**Macaca fascicularis Apolipoprotein A-II (APOA2)**

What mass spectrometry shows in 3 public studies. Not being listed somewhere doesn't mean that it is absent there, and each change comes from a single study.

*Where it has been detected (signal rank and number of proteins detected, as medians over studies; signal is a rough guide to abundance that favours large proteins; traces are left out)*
* liver: rank 640 of 4300 (1 study)
* cerebrospinal fluid: rank 260 of 640 (1 study)
* spinal cord: rank 2600 of 5200 (1 study)